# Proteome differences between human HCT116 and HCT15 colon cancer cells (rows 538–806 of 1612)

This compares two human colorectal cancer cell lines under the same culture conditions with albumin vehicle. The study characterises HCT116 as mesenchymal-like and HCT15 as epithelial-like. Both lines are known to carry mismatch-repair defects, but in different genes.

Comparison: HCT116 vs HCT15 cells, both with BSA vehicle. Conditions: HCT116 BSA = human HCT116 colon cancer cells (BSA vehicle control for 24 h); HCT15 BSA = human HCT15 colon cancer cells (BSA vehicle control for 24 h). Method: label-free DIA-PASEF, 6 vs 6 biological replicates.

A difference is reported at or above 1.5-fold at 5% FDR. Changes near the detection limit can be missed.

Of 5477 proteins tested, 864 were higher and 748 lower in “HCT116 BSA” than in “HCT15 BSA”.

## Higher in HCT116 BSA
AVL9: 2.2-fold, 6/6 agree; ORC2: 2.2-fold, 6/6 agree; BOP1: 2.2-fold, 6/6 agree; VAT1: 2.2-fold, 6/6 agree; PTPN12: 2.2-fold, 6/6 agree; ORC4: 2.2-fold, 6/6 agree; RAB3A: 2.2-fold, 6/6 agree; CDCP1: 2.2-fold, 6/6 agree; PAK4: 2.2-fold, 6/6 agree.
COX15: 2.2-fold, 6/6 agree; ARL3: 2.2-fold, 6/6 agree; ASNS: 2.2-fold, 6/6 agree; NT5DC1: 2.2-fold, 6/6 agree; PDCD11: 2.2-fold, 6/6 agree; GOPC: 2.2-fold, 6/6 agree; RDH10: 2.2-fold, 3/3 agree; HMGA1: 2.2-fold, 6/6 agree; GLIPR2: 2.2-fold, 6/6 agree.
TTC38: 2.2-fold, 6/6 agree; TAOK3: 2.2-fold, 6/6 agree; ERGIC1: 2.2-fold, 6/6 agree; RHEB: 2.2-fold, 6/6 agree; ADCK5: 2.2-fold, 3/3 agree; DCAF13: 2.2-fold, 6/6 agree; SEZ6L2: 2.2-fold, 6/6 agree; CIRBP: 2.2-fold, 6/6 agree; DPH5: 2.2-fold, 6/6 agree.
RAB12: 2.2-fold, 6/6 agree; KRR1: 2.2-fold, 6/6 agree; CTSZ: 2.2-fold, 6/6 agree; GYG1: 2.1-fold, 6/6 agree; ANXA5: 2.1-fold, 6/6 agree; MCM10: 2.1-fold, 6/6 agree; RRN3: 2.1-fold, 6/6 agree; ATP13A3: 2.1-fold, 6/6 agree; OARD1: 2.1-fold, 6/6 agree.
CDCA8: 2.1-fold, 5/6 agree; EHD2: 2.1-fold, 6/6 agree; NEDD8: 2.1-fold, 6/6 agree; SLC20A1: 2.1-fold, 5/6 agree; COIL: 2.1-fold, 6/6 agree; RIN1: 2.1-fold, 5/5 agree; SIRT6: 2.1-fold, 5/5 agree; PREP: 2.1-fold, 6/6 agree; UBASH3B: 2.1-fold, 3/3 agree.
CHKA: 2.1-fold, 4/4 agree; GPD2: 2.1-fold, 6/6 agree; AFAP1: 2.1-fold, 6/6 agree; ITGB4: 2.1-fold, 6/6 agree; FTSJ3: 2.1-fold, 6/6 agree; ZNF185: 2.1-fold, 6/6 agree; CLYBL: 2.1-fold, 6/6 agree; CAPN2: 2.1-fold, 6/6 agree; FAM241B: 2.1-fold, 6/6 agree.
REEP6: 2.1-fold, 6/6 agree; GLG1: 2.1-fold, 6/6 agree; NADK: 2.1-fold, 6/6 agree; LTA4H: 2.1-fold, 6/6 agree; NOL10: 2.1-fold, 6/6 agree; TMEM132A: 2.1-fold, 6/6 agree; GDAP1: 2.1-fold, 6/6 agree; NGDN: 2.1-fold, 6/6 agree; MAK16: 2-fold, 5/6 agree.
UBLCP1: 2-fold, 6/6 agree; EMG1: 2-fold, 6/6 agree; NDUFS5: 2-fold, 6/6 agree; MIS18A: 2-fold, 5/5 agree; CLK2: 2-fold, 5/5 agree; DPCD: 2-fold, 6/6 agree; PAM: 2-fold, 6/6 agree; PWP1: 2-fold, 6/6 agree; HSDL1: 2-fold, 6/6 agree.
DHX32: 2-fold, 6/6 agree; RBM12B: 2-fold, 6/6 agree; MRPL43: 2-fold, 6/6 agree; COTL1: 2-fold, 6/6 agree; PLCG2: 2-fold, 6/6 agree; GRB2: 2-fold, 6/6 agree; KHDRBS3: 2-fold, 6/6 agree; MTHFD2: 2-fold, 6/6 agree; MECR: 2-fold, 6/6 agree.
PACS1: 2-fold, 6/6 agree; GFER: 2-fold, 6/6 agree; GLOD4: 2-fold, 6/6 agree; PEX5: 2-fold, 6/6 agree; ARID1B: 2-fold, 6/6 agree; UFD1: 2-fold, 6/6 agree; PAPSS1: 2-fold, 6/6 agree; ANXA3: 2-fold, 6/6 agree; PARP4: 2-fold, 6/6 agree.
ZNF579: 2-fold, 6/6 agree; PROCR: 2-fold, 6/6 agree; MTHFD1L: 2-fold, 6/6 agree; SLC35E1: 2-fold, 6/6 agree; CPNE2: 2-fold, 6/6 agree; WDR3: 2-fold, 6/6 agree; HLA-C: 2-fold, 6/6 agree; NOSIP: 2-fold, 6/6 agree; RAD23A: 2-fold, 6/6 agree.
PLEK2: 2-fold, 6/6 agree; FTO: 2-fold, 6/6 agree; MKI67: 2-fold, 5/6 agree; PPP4R3B: 2-fold, 6/6 agree; UAP1: 2-fold, 6/6 agree; CSRP2: 2-fold, 6/6 agree; POLRMT: 2-fold, 6/6 agree; GTF2F2: 2-fold, 6/6 agree; NME3: 2-fold, 6/6 agree.
GMNN: 2-fold, 4/5 agree; BMS1: 2-fold, 6/6 agree; NUBP2: 2-fold, 6/6 agree; BICD2: 1.9-fold, 6/6 agree; DUSP23: 1.9-fold, 6/6 agree; ESYT2: 1.9-fold, 6/6 agree; UHRF1: 1.9-fold, 6/6 agree; DLGAP5: 1.9-fold, 6/6 agree; LARS1: 1.9-fold, 6/6 agree.
PHLDA2: 1.9-fold, 6/6 agree; SUMF1: 1.9-fold, 6/6 agree; UAP1L1: 1.9-fold, 2/2 agree; SELENOH: 1.9-fold, 6/6 agree; UTP11: 1.9-fold, 5/6 agree; MRM3: 1.9-fold, 6/6 agree; PLIN3: 1.9-fold, 6/6 agree; PHC2: 1.9-fold, 6/6 agree; SUFU: 1.9-fold, 5/6 agree.
CHORDC1: 1.9-fold, 6/6 agree; GSTZ1: 1.9-fold, 6/6 agree; RCL1: 1.9-fold, 6/6 agree; CARS1: 1.9-fold, 6/6 agree; NUP85: 1.9-fold, 6/6 agree; TFCP2: 1.9-fold, 6/6 agree; SCRN2: 1.9-fold, 6/6 agree; UTP18: 1.9-fold, 6/6 agree; MTCH1: 1.9-fold, 6/6 agree.

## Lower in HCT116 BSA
PYGO2: 2.2-fold, 4/4 agree; TTC17: 2.2-fold, 6/6 agree; ARAP1: 2.2-fold, 6/6 agree; SLC25A24: 2.2-fold, 6/6 agree; DDX17: 2.2-fold, 6/6 agree; GDE1: 2.2-fold, 4/4 agree; KTN1: 2.2-fold, 6/6 agree; EBP: 2.2-fold, 6/6 agree; SLC25A13: 2.1-fold, 6/6 agree; WLS: 2.1-fold, 6/6 agree; HMGN2: 2.1-fold, 5/6 agree; HTATIP2: 2.1-fold, 6/6 agree; APOBEC3B: 2.1-fold, 6/6 agree; PALS1: 2.1-fold, 6/6 agree; GALNT3: 2.1-fold, 6/6 agree; ASS1: 2.1-fold, 6/6 agree; ECD: 2.1-fold, 6/6 agree; STAT3: 2.1-fold, 6/6 agree; RTF1: 2.1-fold, 6/6 agree; SIL1: 2.1-fold, 6/6 agree; FAM234A: 2.1-fold, 3/3 agree; ZCCHC8: 2.1-fold, 6/6 agree; LAMP2: 2.1-fold, 6/6 agree; SHROOM1: 2.1-fold, 4/4 agree; SCAF4: 2.1-fold, 6/6 agree; GTPBP6: 2.1-fold, 6/6 agree; SYK: 2.1-fold, 3/3 agree; TIA1: 2.1-fold, 6/6 agree; NBN: 2.1-fold, 6/6 agree.
ATG2A: 2.1-fold, 5/5 agree; ACO2: 2.1-fold, 6/6 agree; GINM1: 2.1-fold, 2/2 agree; FN3K: 2.1-fold, 4/4 agree; PDXK: 2.1-fold, 6/6 agree; GNE: 2.1-fold, 6/6 agree; ZC3HAV1L: 2.1-fold, 6/6 agree; AARS2: 2.1-fold, 6/6 agree; SLC25A17: 2.1-fold, 6/6 agree; MPC2: 2.1-fold, 5/5 agree; ERP44: 2.1-fold, 6/6 agree; FKBP8: 2.1-fold, 6/6 agree; NR2F6: 2.1-fold, 6/6 agree; PAXIP1: 2.1-fold, 5/5 agree; P4HA1: 2.1-fold, 6/6 agree; Q6ZSR9 (Uncharacterized protein FLJ45252): 2.1-fold, 6/6 agree; HLCS: 2.1-fold, 5/5 agree; PFAS: 2.1-fold, 6/6 agree; NADSYN1: 2.1-fold, 6/6 agree; MSMO1: 2.1-fold, 6/6 agree; ADD3: 2.1-fold, 6/6 agree; SPTBN1: 2.1-fold, 6/6 agree; CLDN3: 2.1-fold, 6/6 agree; SMPDL3B: 2-fold, 6/6 agree; TRIP11: 2-fold, 6/6 agree; NUDT19: 2-fold, 6/6 agree; TSC22D4: 2-fold, 4/4 agree; SLC29A2: 2-fold, 4/4 agree; DHCR7: 2-fold, 6/6 agree.
HADH: 2-fold, 6/6 agree; LMAN1: 2-fold, 6/6 agree; SERPINB1: 2-fold, 6/6 agree; LIN54: 2-fold, 3/3 agree; RP2: 2-fold, 6/6 agree; PUS1: 2-fold, 6/6 agree; ALG10/ALG10B: 2-fold, 6/6 agree; SACM1L: 2-fold, 6/6 agree; PPP2R1B: 2-fold, 6/6 agree; SMC2: 2-fold, 6/6 agree; TOR1A: 2-fold, 6/6 agree; OSGEP: 2-fold, 6/6 agree; ARHGAP35: 2-fold, 6/6 agree; SEC16A: 2-fold, 6/6 agree; GLS: 2-fold, 6/6 agree; NEDD4: 2-fold, 6/6 agree; AFF4: 2-fold, 6/6 agree; GPR180: 2-fold, 6/6 agree; DPYSL3: 2-fold, 6/6 agree; FLOT1: 2-fold, 6/6 agree; USP14: 2-fold, 6/6 agree; APBB2: 2-fold, 6/6 agree; STK11IP: 2-fold, 5/5 agree; IDI1: 2-fold, 6/6 agree; PTRHD1: 2-fold, 6/6 agree; ARMC8: 2-fold, 6/6 agree; NQO2: 2-fold, 6/6 agree; DAGLB: 2-fold, 6/6 agree; B3GNT3: 2-fold, 3/3 agree.
STX16: 2-fold, 5/5 agree; WASHC4: 2-fold, 6/6 agree; ADD1: 2-fold, 6/6 agree; BID: 2-fold, 6/6 agree; EIF2A: 2-fold, 6/6 agree; ZNF598: 2-fold, 6/6 agree; NUP214: 2-fold, 6/6 agree; FDPS: 2-fold, 6/6 agree; TOR1AIP2: 2-fold, 6/6 agree; GLA: 2-fold, 6/6 agree; POLD3: 1.9-fold, 6/6 agree; ANK3: 1.9-fold, 6/6 agree; PTPN14: 1.9-fold, 3/3 agree; THNSL1: 1.9-fold, 6/6 agree; SLC25A4: 1.9-fold, 6/6 agree; LONP2: 1.9-fold, 6/6 agree; TUSC2: 1.9-fold, 5/5 agree; BARD1: 1.9-fold, 3/3 agree; CWF19L2: 1.9-fold, 5/5 agree; SLC16A1: 1.9-fold, 6/6 agree; PDIA3: 1.9-fold, 6/6 agree; POR: 1.9-fold, 6/6 agree; KANK1: 1.9-fold, 3/3 agree; THOC1: 1.9-fold, 6/6 agree; RHPN2: 1.9-fold, 6/6 agree; PNPT1: 1.9-fold, 6/6 agree; CDC42EP1: 1.9-fold, 5/6 agree; PDE4DIP: 1.9-fold, 5/5 agree; AJUBA: 1.9-fold, 6/6 agree.
OCLN: 1.9-fold, 6/6 agree; TRMT61A: 1.9-fold, 6/6 agree; KIF11: 1.9-fold, 6/6 agree; CARHSP1: 1.9-fold, 6/6 agree; AFDN: 1.9-fold, 6/6 agree; HAX1: 1.9-fold, 6/6 agree; STK17B: 1.9-fold, 6/6 agree; BAX: 1.9-fold, 6/6 agree; HIRA: 1.9-fold, 2/2 agree; EEA1: 1.9-fold, 6/6 agree; SSB: 1.9-fold, 6/6 agree; MIOS: 1.9-fold, 6/6 agree; CD63: 1.9-fold, 6/6 agree; NFAT5: 1.9-fold, 6/6 agree; TPP2: 1.9-fold, 6/6 agree; ADAP1: 1.9-fold, 2/2 agree; GEN1: 1.9-fold, 6/6 agree; PGM1: 1.9-fold, 6/6 agree.